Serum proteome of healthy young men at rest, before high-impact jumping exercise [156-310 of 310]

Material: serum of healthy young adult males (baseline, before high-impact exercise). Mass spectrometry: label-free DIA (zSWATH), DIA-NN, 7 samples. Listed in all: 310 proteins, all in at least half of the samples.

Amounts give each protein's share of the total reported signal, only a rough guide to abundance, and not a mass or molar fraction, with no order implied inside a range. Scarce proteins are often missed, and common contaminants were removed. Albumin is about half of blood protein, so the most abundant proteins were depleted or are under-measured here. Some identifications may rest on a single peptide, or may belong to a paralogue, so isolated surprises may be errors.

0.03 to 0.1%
- Adiponectin (ADIPOQ)
- Apolipoprotein C-IV (APOC4)
- Ankyrin repeat and SOCS box protein 13 (ASB13)
- Attractin (ATRN)
- Cholinesterase (BCHE)
- Biotinidase (BTD)
- Complement C1r subcomponent-like protein (C1RL)
- Complement factor D (CFD)
- Complement factor H-related protein 1 (CFHR1)
- Properdin (CFP)
- Tetranectin (CLEC3B)
- Beta-Ala-His dipeptidase (CNDP1)
- Carboxypeptidase B2 (CPB2)
- Carboxypeptidase N catalytic chain (CPN1)
- Cystatin-C (CST3)
- Extracellular matrix protein 1 (ECM1)
- Coagulation factor XI (F11)
- Coagulation factor XIII B chain (F13B)
- Coagulation factor IX (F9)
- Fibulin-1 (FBLN1)
- Fetuin-B (FETUB)
- Phosphatidylinositol-glycan-specific phospholipase D (GPLD1)
- Factor VII-activating protease (HABP2)
- Insulin-like growth factor-binding protein 3 (IGFBP3)
- Immunoglobulin heavy variable 1-18 (IGHV1-18)
- Immunoglobulin heavy variable 1-2 (IGHV1-2)
- Immunoglobulin heavy variable 1-3 (IGHV1-3)
- Immunoglobulin heavy variable 1-69 (IGHV1-69)
- Immunoglobulin heavy variable 1-69-2 (IGHV1-69-2)
- Immunoglobulin heavy variable 2-5 (IGHV2-5)
- Probable non-functional immunoglobulin heavy variable 3-38-3 (IGHV3-38-3)
- Immunoglobulin heavy variable 3-43 (IGHV3-43)
- Immunoglobulin heavy variable 3-64 (IGHV3-64)
- Immunoglobulin kappa joining 1 (IGKJ1)
- Immunoglobulin kappa variable 1-12 (IGKV1-12/IGKV1D-12)
- Immunoglobulin kappa variable 1-8 (IGKV1-8/IGKV1-9)
- Immunoglobulin kappa variable 1D-13 (IGKV1D-13/IGKV1-13)
- Immunoglobulin kappa variable 1D-16 (IGKV1D-16)
- Immunoglobulin kappa variable 1D-8 (IGKV1D-8)
- Immunoglobulin kappa variable 2-28 (IGKV2-28/IGKV2D-28)
- Immunoglobulin kappa variable 2-30 (IGKV2-30)
- Immunoglobulin lambda-like polypeptide 1 (IGLL1)
- Immunoglobulin lambda variable 1-36 (IGLV1-36)
- Immunoglobulin lambda variable 2-18 (IGLV2-18)
- Immunoglobulin lambda variable 2-23 (IGLV2-23)
- Immunoglobulin lambda variable 3-21 (IGLV3-21)
- Immunoglobulin lambda variable 9-49 (IGLV9-49)
- Integrator complex subunit 4 (INTS4)
- Inter-alpha-trypsin inhibitor heavy chain H3 (ITIH3)
- Lipopolysaccharide-binding protein (LBP)
- Mucin-16 (MUC16)
- Immunoglobulin epsilon heavy chain (P0DOX4)
- Platelet factor 4 (PF4)
- Phospholipid transfer protein (PLTP)
- Vitamin K-dependent protein C (PROC)
- Selenoprotein P (SELENOP)
- Protein Z-dependent protease inhibitor (SERPINA10)
- Plasma serine protease inhibitor (SERPINA5)
- von Willebrand factor (VWF)

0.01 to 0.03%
- Actin, cytoplasmic 1 (ACTB/ACTG1/ACTC1/…)
- Adipocyte plasma membrane-associated protein (APMAP)
- Apolipoprotein F (APOF)
- Bcl-2-associated transcription factor 1 (BCLAF1)
- Carbonic anhydrase 1 (CA1)
- CAS1_BOVIN
- Monocyte differentiation antigen CD14 (CD14)
- CD44 antigen (CD44)
- Cadherin-5 (CDH5)
- Cholesteryl ester transfer protein (CETP)
- Complement factor H-related protein 4 (CFHR4)
- Complement factor H-related protein 5 (CFHR5)
- Cartilage oligomeric matrix protein (COMP)
- Cartilage acidic protein 1 (CRTAC1)
- Neutrophil defensin 1 (DEFA1/DEFA3)
- EGF-containing fibulin-like extracellular matrix protein 1 (EFEMP1)
- Coagulation factor V (F5)
- IgGFc-binding protein (FCGBP)
- Ficolin-2 (FCN2)
- Fibrinogen alpha chain (FGA)
- Glyceraldehyde-3-phosphate dehydrogenase (GAPDH)
- Platelet glycoprotein Ib alpha chain (GP1BA)
- Hepatocyte growth factor activator serine protease (HGFAC)
- Heat shock 70 kDa protein 6 (HSPA6)
- Insulin-like growth factor 2 (IGF2)
- Immunoglobulin heavy variable 1-24 (IGHV1-24)
- Immunoglobulin heavy variable 1-45 (IGHV1-45)
- Immunoglobulin heavy variable 1-46 (IGHV1-46)
- Immunoglobulin heavy variable 3-30 (IGHV3-30/IGHV3-30-5)
- Immunoglobulin heavy variable 3-73 (IGHV3-73)
- Immunoglobulin kappa variable 1-16 (IGKV1-16)
- Immunoglobulin kappa variable 2-40 (IGKV2-40/IGKV2D-40)
- Immunoglobulin kappa variable 6-21 (IGKV6-21)
- Immunoglobulin kappa variable 6D-21 (IGKV6D-21/IGKV6D-41)
- Immunoglobulin lambda variable 3-1 (IGLV3-1)
- Immunoglobulin lambda variable 3-27 (IGLV3-27)
- Immunoglobulin lambda variable 5-39 (IGLV5-39)
- Immunoglobulin lambda variable 5-45 (IGLV5-45/IGLV5-39)
- Immunoglobulin lambda variable 6-57 (IGLV6-57)
- Immunoglobulin lambda variable 7-43 (IGLV7-43)
- Interleukin-1 receptor accessory protein (IL1RAP)
- Lysosome-associated membrane glycoprotein 2 (LAMP2)
- Phosphatidylcholine-sterol acyltransferase (LCAT)
- Galectin-3-binding protein (LGALS3BP)
- Lymphatic vessel endothelial hyaluronic acid receptor 1 (LYVE1)
- Lysozyme C (LYZ)
- Mannan-binding lectin serine protease 1 (MASP1)
- Mannan-binding lectin serine protease 2 (MASP2)
- Mannose-binding protein C (MBL2)
- Multiple inositol polyphosphate phosphatase 1 (MINPP1)
- Hepatocyte growth factor-like protein (MST1)
- Immunoglobulin lambda-1 light chain (P0DOX8)
- Prenylcysteine oxidase 1 (PCYOX1)
- Peptidase inhibitor 16 (PI16)
- Proteoglycan 4 (PRG4)
- Vitamin K-dependent protein Z (PROZ)
- Sulfhydryl oxidase 1 (QSOX1)
- Serum amyloid A-1 protein (SAA1)
- L-selectin (SELL)
- Sex hormone-binding globulin (SHBG)
- SPARC (SPARC)
- Secreted phosphoprotein 24 (SPP2)
- Transforming growth factor-beta-induced protein ig-h3 (TGFBI)
- Thrombospondin-1 (THBS1)

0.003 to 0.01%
- Actin, alpha cardiac muscle 1 (ACTC1/ACTA1)
- Beta-2-microglobulin (B2M)
- Cathelicidin antimicrobial peptide (CAMP)
- Neural cell adhesion molecule L1-like protein (CHL1)
- Cysteine-rich secretory protein 3 (CRISP3)
- C-reactive protein (CRP)
- Dopamine beta-hydroxylase (DBH)
- Coagulation factor XIII A chain (F13A1)
- Fibrinogen beta chain (FGB)
- Fibrinogen gamma chain (FGG)
- Heat shock protein HSP 90-alpha (HSP90AA1/HSP90AB1)
- Immunoglobulin lambda variable 4-69 (IGLV4-69)
- Far upstream element-binding protein 2 (KHSRP/FUBP1)
- Plastin-2 (LCP1)
- L-lactate dehydrogenase B chain (LDHB)
- Xaa-Pro dipeptidase (PEPD)
- Polymeric immunoglobulin receptor (PIGR)
- Peroxiredoxin-2 (PRDX2)
- Endothelial protein C receptor (PROCR)
- Prostaglandin-H2 D-isomerase (PTGDS)
- Pregnancy zone protein (PZP)
- Small ribosomal subunit protein uS8 (RPS15A)
- Extracellular superoxide dismutase [Cu-Zn] (SOD3)
- Transferrin receptor protein 1 (TFRC)
- Tenascin-X (TNXB)
- Vasorin (VASN)

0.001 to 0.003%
- Fructose-bisphosphate aldolase A (ALDOA)
- Collectin-11 (COLEC11)
- Heterogeneous nuclear ribonucleoprotein A1 (HNRNPA1)
- Basement membrane-specific heparan sulfate proteoglycan core protein (HSPG2)
- Junction plakoglobin (JUP)
- Neuropilin-1 (NRP1)